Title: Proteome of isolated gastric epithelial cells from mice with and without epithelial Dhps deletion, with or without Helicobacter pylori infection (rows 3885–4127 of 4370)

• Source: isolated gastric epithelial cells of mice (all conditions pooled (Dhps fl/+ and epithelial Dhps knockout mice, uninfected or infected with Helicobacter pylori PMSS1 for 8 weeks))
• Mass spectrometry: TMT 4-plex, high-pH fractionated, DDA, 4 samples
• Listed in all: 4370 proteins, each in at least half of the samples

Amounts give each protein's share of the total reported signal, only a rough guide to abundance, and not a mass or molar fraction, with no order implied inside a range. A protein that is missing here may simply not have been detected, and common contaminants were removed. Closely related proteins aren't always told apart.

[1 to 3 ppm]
• Abcc4 – ATP-binding cassette sub-family C member 4 [E9Q236]
• Adam9 – Disintegrin and metalloproteinase domain-containing protein 9 [Q61072]
• Adss1 – Adenylosuccinate synthetase isozyme 1 [P28650]
• Agap3 – Arf-GAP with GTPase, ANK repeat and PH domain-containing protein 3 [Q8VHH5]
• Anapc1 – Anaphase-promoting complex subunit 1 [P53995]
• Anapc7 – Anaphase-promoting complex subunit 7 [Q9WVM3]
• Ankib1 – Ankyrin repeat and IBR domain-containing protein 1 [Q6ZPS6]
• Anks1a – Ankyrin repeat and SAM domain-containing protein 1A [P59672]
• Apobec2 – C->U-editing enzyme APOBEC-2 [Q9WV35]
• Arap1 – Arf-GAP with Rho-GAP domain, ANK repeat and PH domain-containing protein 1 [Q4LDD4]
• Arhgef40 – Rho guanine nucleotide exchange factor 40 [Q3UPH7]
• Arhgef6 – Rho guanine nucleotide exchange factor 6 [Q8K4I3]
• Arid2 – AT-rich interactive domain-containing protein 2 [E9Q7E2]
• Armc6 – Armadillo repeat-containing protein 6 [Q8BNU0]
• Atg16l1 – Autophagy-related protein 16-1 [Q8C0J2]
• Atg2a – Autophagy-related protein 2 homolog A [Q6P4T0]
• Atp11c – Phospholipid-transporting ATPase 11C [Q9QZW0]
• Atp8a1 – Phospholipid-transporting ATPase IA [P70704]
• Atp9b – Probable phospholipid-transporting ATPase IIB [P98195]
• Atxn2l – Ataxin-2-like protein [Q7TQH0]
• Avl9 – Late secretory pathway protein AVL9 homolog [Q80U56]
• Bag2 – BAG family molecular chaperone regulator 2 [Q91YN9]
• Baz1a – Bromodomain adjacent to zinc finger domain protein 1A [O88379]
• Baz2a – Bromodomain adjacent to zinc finger domain protein 2A [Q91YE5]
• Bccip – BRCA2 and CDKN1A-interacting protein [Q9CWI3]
• Bcl2l1 – Bcl-2-like protein 1 [Q64373]
• Bco2 – Carotenoid-cleaving dioxygenase, mitochondrial [Q99NF1]
• Bet1 – BET1 homolog [O35623]
• Bgn – Biglycan [P28653]
• Bles03 – UPF0696 protein C11orf68 homolog [Q8VD62]
• Bnip3 – BCL2/adenovirus E1B 19 kDa protein-interacting protein 3 [O55003]
• Brap – BRCA1-associated protein [Q99MP8]
• Caskin2 – Caskin-2 [Q8VHK1]
• Cbx1 – Chromobox protein homolog 1 [P83917]
• Cd47 – Leukocyte surface antigen CD47 [Q61735]
• Cdc73 – Parafibromin [Q8JZM7]
• Cdk1 – Cyclin-dependent kinase 1 [P11440]
• Cdk4 – Cyclin-dependent kinase 4 [P30285]
• Cdkal1 – Threonylcarbamoyladenosine tRNA methylthiotransferase [Q91WE6]
• Chka – Choline kinase alpha [O54804]
• Coa6 – Cytochrome c oxidase assembly factor 6 homolog [Q8BGD8]
• Commd1 – COMM domain-containing protein 1 [Q8K4M5]
• Commd3 – COMM domain-containing protein 3 [Q63829]
• Creld1 – Protein disulfide isomerase Creld1 [Q91XD7]
• Ctu1 – Cytoplasmic tRNA 2-thiolation protein 1 [Q99J10]
• Cwf19l1 – CWF19-like protein 1 [Q8CI33]
• Cybrd1 – Plasma membrane ascorbate-dependent reductase CYBRD1 [Q925G2]
• Cyp2f2 – Cytochrome P450 2F2 [P33267]
• Dctn6 – Dynactin subunit 6 [Q9WUB4]
• Ddt – D-dopachrome decarboxylase [O35215]
• Dnajc2 – DnaJ homolog subfamily C member 2 [P54103]
• Dnajc8 – DnaJ homolog subfamily C member 8 [Q6NZB0]
• Dop1a – Protein DOP1A [Q8BL99]
• Dpp9 – Dipeptidyl peptidase 9 [Q8BVG4]
• Eef1a2 – Elongation factor 1-alpha 2 [P62631]
• Eepd1 – Endonuclease/exonuclease/phosphatase family domain-containing protein 1 [Q3TGW2]
• Efr3a – Protein EFR3 homolog A [Q8BG67]
• Ehmt1 – Histone-lysine N-methyltransferase EHMT1 [Q5DW34]
• Ehmt2 – Histone-lysine N-methyltransferase EHMT2 [Q9Z148]
• Eif2d – Eukaryotic translation initiation factor 2D [Q61211]
• Eloa – Elongin-A [Q8CB77]
• Enpp1 – Ectonucleotide pyrophosphatase/phosphodiesterase family member 1 [P06802]
• Entpd2 – Ectonucleoside triphosphate diphosphohydrolase 2 [O55026]
• Entpd6 – Ectonucleoside triphosphate diphosphohydrolase 6 [Q3U0P5]
• Eral1 – GTPase Era, mitochondrial [Q9CZU4]
• Erbb3 – Receptor tyrosine-protein kinase erbB-3 [Q61526]
• Etnk1 – Ethanolamine kinase 1 [Q9D4V0]
• Exosc5 – Exosome complex component RRP46 [Q9CRA8]
• Exosc6 – Exosome complex component MTR3 [Q8BTW3]
• Exosc7 – Exosome complex exonuclease RRP42 [Q9D0M0]
• Fgb – Fibrinogen beta chain [Q8K0E8]
• Filip1l – Filamin A-interacting protein 1-like [Q6P6L0]
• Flot1 – Flotillin-1 [O08917]
• Fmn1 – Formin-1 [Q05860]
• Foxp4 – Forkhead box protein P4 [Q9DBY0]
• Fto – Alpha-ketoglutarate-dependent dioxygenase FTO [Q8BGW1]
• Galc – Galactocerebrosidase [P54818]
• Galm – Galactose mutarotase [Q8K157]
• Gba1 – Lysosomal acid glucosylceramidase [P17439]
• Gigyf2 – GRB10-interacting GYF protein 2 [Q6Y7W8]
• Gle1 – mRNA export factor GLE1 [Q8R322]
• Glrx5 – Glutaredoxin-related protein 5, mitochondrial [Q80Y14]
• Gmfb – Glia maturation factor beta [Q9CQI3]
• Golga3 – Golgin subfamily A member 3 [P55937]
• Golm2 – Protein GOLM2 [Q6P2L7]
• Gpat3 – Glycerol-3-phosphate acyltransferase 3 [Q8C0N2]
• Gpm6a – Neuronal membrane glycoprotein M6-a [P35802]
• Grb7 – Growth factor receptor-bound protein 7 [Q03160]
• Gtpbp8 – GTP-binding protein 8 [Q9CY28]
• Gucy1b1 – Guanylate cyclase soluble subunit beta-1 [O54865]
• H2-Eb1 – H-2 class II histocompatibility antigen, I-A beta chain [P18468]
• Hbs1l – HBS1-like protein [Q69ZS7]
• Hdac3 – Histone deacetylase 3 [O88895]
• Hook3 – Protein Hook homolog 3 [Q8BUK6]
• Hspa12a – Heat shock 70 kDa protein 12A [Q8K0U4]
• Ido1 – Indoleamine 2,3-dioxygenase 1 [P28776]
• Ier3ip1 – Immediate early response 3-interacting protein 1 [Q9CR20]
• Ifi35 – Interferon-induced 35 kDa protein homolog [Q9D8C4]
• Ifit1 – Antiviral innate immune response effector IFIT1 [Q64282]
• Inpp1 – Inositol polyphosphate 1-phosphatase [P49442]
• Irgq – Immunity-related GTPase family Q protein [Q8VIM9]
• Isoc2b – Isochorismatase domain-containing protein 2B [Q9DCC7]
• Itpripl2 – Inositol 1,4,5-trisphosphate receptor-interacting protein-like 2 [Q3UV16]
• Iws1 – Protein IWS1 homolog [Q8C1D8]
• Kcmf1 – E3 ubiquitin-protein ligase KCMF1 [Q80UY2]
• Klc1 – Kinesin light chain 1 [O88447]
• Lgmn – Legumain [O89017]
• Lmbrd1 – Lysosomal cobalamin transport escort protein LMBD1 [Q8K0B2]
• Lpcat4 – Lysophospholipid acyltransferase LPCAT4 [Q6NVG1]
• Lrch1 – Leucine-rich repeat and calponin homology domain-containing protein 1 [P62046]
• Lsm14a – Protein LSM14 homolog A [Q8K2F8]
• Luc7l – Putative RNA-binding protein Luc7-like 1 [Q9CYI4]
• Man2b1 – Lysosomal alpha-mannosidase [O09159]
• Mansc1 – MANSC domain-containing protein 1 [Q9CR33]
• Map3k4 – Mitogen-activated protein kinase kinase kinase 4 [O08648]
• Map4k3 – Mitogen-activated protein kinase kinase kinase kinase 3 [Q99JP0]
• Mboat2 – Membrane-bound glycerophospholipid O-acyltransferase 2 [Q8R3I2]
• Mcm3ap – Germinal-center associated nuclear protein [Q9WUU9]
• Mcmbp – Mini-chromosome maintenance complex-binding protein [Q8R3C0]
• Med12 – Mediator of RNA polymerase II transcription subunit 12 [A2AGH6]
• Med16 – Mediator of RNA polymerase II transcription subunit 16 [Q6PGF3]
• Mfsd4a – Major facilitator superfamily domain-containing protein 4A [Q6PDC8]
• Mgst2 – Microsomal glutathione S-transferase 2 [A2RST1]
• Mtg1 – Mitochondrial ribosome-associated GTPase 1 [Q8R2R6]
• Mtmr12 – Myotubularin-related protein 12 [Q80TA6]
• Mycbp2 – E3 ubiquitin-protein ligase MYCBP2 [Q7TPH6]
• Myzap – Myocardial zonula adherens protein [Q3UIJ9]
• Nagk – N-acetyl-D-glucosamine kinase [Q9QZ08]
• Nars2 – Asparaginyl-tRNA synthetase [Q8BGV0]
• Nmi – N-myc-interactor [O35309]
• Nr3c1 – Glucocorticoid receptor [P06537]
• Nrdc – Nardilysin [Q8BHG1]
• Nudt2 – Bis(5'-nucleosyl)-tetraphosphatase [asymmetrical] [P56380]
• Nudt5 – ADP-sugar pyrophosphatase [Q9JKX6]
• Nudt8 – Mitochondrial coenzyme A diphosphatase NUDT8 [Q9CR24]
• Ogfod3 – 2-oxoglutarate and iron-dependent oxygenase domain-containing protein 3 [Q9D136]
• Ogfr – Opioid growth factor receptor [Q99PG2]
• Paf1 – RNA polymerase II-associated factor 1 homolog [Q8K2T8]
• Pbld2 – Phenazine biosynthesis-like domain-containing protein 2 [Q9CXN7]
• Pcmt1 – Protein-L-isoaspartate(D-aspartate) O-methyltransferase [P23506]
• Pdxk – Pyridoxal kinase [Q8K183]
• Pex26 – Peroxisome assembly protein 26 [Q8BGI5]
• Pgam2 – Phosphoglycerate mutase 2 [O70250]
• Phaf1 – Phagosome assembly factor 1 [Q922R1]
• Phyhd1 – Phytanoyl-CoA dioxygenase domain-containing protein 1 [Q9DB26]
• Pigb – GPI alpha-1,2-mannosyltransferase 3 [Q9JJQ0]
• Pik3c3 – Phosphatidylinositol 3-kinase catalytic subunit type 3 [Q6PF93]
• Pik3r1 – Phosphatidylinositol 3-kinase regulatory subunit alpha [P26450]
• Pin4 – Peptidyl-prolyl cis-trans isomerase NIMA-interacting 4 [Q9CWW6]
• Pom121 – Nuclear envelope pore membrane protein POM 121 [Q8K3Z9]
• Ppih – Peptidyl-prolyl cis-trans isomerase H [Q9D868]
• Ppm1l – Protein phosphatase 1L [Q8BHN0]
• Ppp2r5b – Serine/threonine-protein phosphatase 2A 56 kDa regulatory subunit beta isoform [Q6PD28]
• Ppp4r1 – Serine/threonine-protein phosphatase 4 regulatory subunit 1 [Q8K2V1]
• Prim2 – DNA primase large subunit [P33610]
• Prkg1 – cGMP-dependent protein kinase 1 [P0C605]
• Prkra – Interferon-inducible double-stranded RNA-dependent protein kinase activator A [Q9WTX2]
• Prrc2c – Protein PRRC2C [Q3TLH4]
• Prxl2b – Prostamide/prostaglandin F synthase [Q9DB60]
• Psmg1 – Proteasome assembly chaperone 1 [Q9JK23]
• Pten – Phosphatidylinositol 3,4,5-trisphosphate 3-phosphatase and dual-specificity protein phosphatase PTEN [O08586]
• Ptp4a1 – Protein tyrosine phosphatase type IVA 1 [Q63739]
• Pycr1 – Pyrroline-5-carboxylate reductase 1, mitochondrial [Q922W5]
• Pyroxd1 – Pyridine nucleotide-disulfide oxidoreductase domain-containing protein 1 [Q3TMV7]
• Rab3ip – Rab-3A-interacting protein [Q68EF0]
• Rab4a – Ras-related protein Rab-4A [P56371]
• Rabggta – Geranylgeranyl transferase type-2 subunit alpha [Q9JHK4]
• Rabggtb – Geranylgeranyl transferase type-2 subunit beta [P53612]
• Rasa2 – Ras GTPase-activating protein 2 [P58069]
• Rbm15 – RNA-binding protein 15 [Q0VBL3]
• Rbm4 – RNA-binding protein 4 [Q8C7Q4]
• Rbm7 – RNA-binding protein 7 [Q9CQT2]
• Rcc2 – Protein RCC2 [Q8BK67]
• Rcl1 – RNA 3'-terminal phosphate cyclase-like protein [Q9JJT0]
• Rcn2 – Reticulocalbin-2 [Q8BP92]
• Reep4 – Receptor expression-enhancing protein 4 [Q8K072]
• Rfc3 – Replication factor C subunit 3 [Q8R323]
• Rictor – Rapamycin-insensitive companion of mTOR [Q6QI06]
• Rnf141 – RING finger protein 141 [Q99MB7]
• Rnf170 – E3 ubiquitin-protein ligase RNF170 [Q8CBG9]
• Rprd2 – Regulation of nuclear pre-mRNA domain-containing protein 2 [Q6NXI6]
• Rrp15 – RRP15-like protein [Q9CYX7]
• Rufy3 – Protein RUFY3 [Q9D394]
• S100a14 – Protein S100-A14 [Q9D2Q8]
• Scaf4 – SR-related and CTD-associated factor 4 [Q7TSH6]
• Scly – Selenocysteine lyase [Q9JLI6]
• Sft2d3 – Vesicle transport protein SFT2C [Q9CSV6]
• Sh3bgrl – Adapter Sh3bgrl [Q9JJU8]
• Sh3bp1 – SH3 domain-binding protein 1 [P55194]
• Shroom3 – Protein Shroom3 [Q9QXN0]
• Sik3 – Serine/threonine-protein kinase SIK3 [Q6P4S6]
• Slc12a6 – Solute carrier family 12 member 6 [Q924N4]
• Slc2a4 – Solute carrier family 2, facilitated glucose transporter member 4 [P14142]
• Slc35b1 – Solute carrier family 35 member B1 [P97858]
• Slfn9 – Schlafen family member 9 [B1ARD6]
• Smg1 – Serine/threonine-protein kinase SMG1 [Q8BKX6]
• Snap47 – Synaptosomal-associated protein 47 [Q8R570]
• Sqstm1 – Sequestosome-1 [Q64337]
• Srrm1 – Serine/arginine repetitive matrix protein 1 [Q52KI8]
• Strn3 – Striatin-3 [Q9ERG2]
• Syne3 – Nesprin-3 [Q4FZC9]
• Taok1 – Serine/threonine-protein kinase TAO1 [Q5F2E8]
• Tcaf2 – TRPM8 channel-associated factor 2 [Q921K8]
• Tcf25 – Ribosome quality control complex subunit TCF25 [Q8R3L2]
• Tdg – G/T mismatch-specific thymine DNA glycosylase [P56581]
• Timm13 – Mitochondrial import inner membrane translocase subunit Tim13 [P62075]
• Tmem141 – Transmembrane protein 141 [A2AJB2]
• Tmem68 – DGAT1/2-independent enzyme synthesizing storage lipids [Q9D850]
• Tnpo2 – Transportin-2 [Q99LG2]
• Tor1a – Torsin-1A [Q9ER39]
• Tor1b – Torsin-1B [Q9ER41]
• Tpd52l1 – Tumor protein D53 [O54818]
• Trmt5 – tRNA (guanine(37)-N(1))-methyltransferase [Q9D0C4]
• Trrap – Transformation/transcription domain-associated protein [Q80YV3]
• Tsc2 – Tuberin [Q61037]
• Tspan7 – Tetraspanin-7 [Q62283]
• Tubb4a – Tubulin beta-4A chain [Q9D6F9]
• Tyk2 – Non-receptor tyrosine-protein kinase TYK2 [Q9R117]
• Ubap2l – Ubiquitin-associated protein 2-like [Q80X50]
• Ube2o – (E3-independent) E2 ubiquitin-conjugating enzyme UBE2O [Q6ZPJ3]
• Ubl4a – Ubiquitin-like protein 4A [P21126]
• Ubr5 – E3 ubiquitin-protein ligase UBR5 [Q80TP3]
• Unc13b – Protein unc-13 homolog B [Q9Z1N9]
• Uros – Uroporphyrinogen-III synthase [P51163]
• Usp36 – Ubiquitin carboxyl-terminal hydrolase 36 [B1AQJ2]
• Virma – Protein virilizer homolog [A2AIV2]
• Vps28 – Vacuolar protein sorting-associated protein 28 homolog [Q9D1C8]
• Vps39 – Vam6/Vps39-like protein [Q8R5L3]
• Vrk2 – Serine/threonine-protein kinase VRK2 [Q8BN21]
• Vrk3 – Serine/threonine-protein kinase VRK3 [Q8K3G5]
• Washc1 – WASH complex subunit 1 [Q8VDD8]
• Wdr26 – WD repeat-containing protein 26 [Q8C6G8]
• Wdr37 – WD repeat-containing protein 37 [Q8CBE3]
• Wnk1 – Serine/threonine-protein kinase WNK1 [P83741]
• Wrnip1 – ATPase WRNIP1 [Q91XU0]
• Yipf4 – Protein YIPF4 [Q8C407]
• Ylpm1 – YLP motif-containing protein 1 [Q9R0I7]
• Zbtb7a – Zinc finger and BTB domain-containing protein 7A [O88939]
• Zc3h14 – Zinc finger CCCH domain-containing protein 14 [Q8BJ05]
• Zcchc8 – Zinc finger CCHC domain-containing protein 8 [Q9CYA6]
• Zdhhc6 – Palmitoyltransferase ZDHHC6 [Q9CPV7]
• Znf512 – Zinc finger protein 512 [Q69Z99]
• Znf740 – Zinc finger protein 740 [Q6NZQ6]